Title: XYLB – Xylulose kinase, Gallus gallus

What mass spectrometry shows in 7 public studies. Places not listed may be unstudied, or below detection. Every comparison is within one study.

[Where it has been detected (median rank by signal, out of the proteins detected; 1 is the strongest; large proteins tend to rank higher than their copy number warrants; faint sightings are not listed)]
liver  rank 650 of 3300 (2 studies, 410 to 880)
bursa of Fabricius (Gallus gallus with Reticuloendotheliosis virus)  rank 2000 of 5600 (1 study)
DT40 cells  rank 2800 of 5100 (2 studies, 2600 to 2900)
chondrogenic micromass culture  rank 3600 of 5900 (1 study)

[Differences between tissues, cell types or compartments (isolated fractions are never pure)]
migrasomes (collagen) vs cell body [Gallus gallus embryo cells]: 1.5x lower (n=3)
migrasomes (trypsin) vs cell body [Gallus gallus embryo cells]: 1.6x lower (n=2)